Title: Chlorocebus sabaeus UBL5 (Ubiquitin like 5) [A0A0D9R5M0]

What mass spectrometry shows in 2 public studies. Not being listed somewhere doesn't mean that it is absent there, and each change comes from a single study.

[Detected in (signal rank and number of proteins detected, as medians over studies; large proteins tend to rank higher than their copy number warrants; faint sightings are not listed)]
COS-7 cells: rank 770 of 7900 (1 study)
Vero E6 cells: rank 3000 of 6100 (1 study)

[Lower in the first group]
Vero E6 African green monkey kidney cells | SARS-CoV-2 infection (24 h) vs mock | 2-fold (n=3)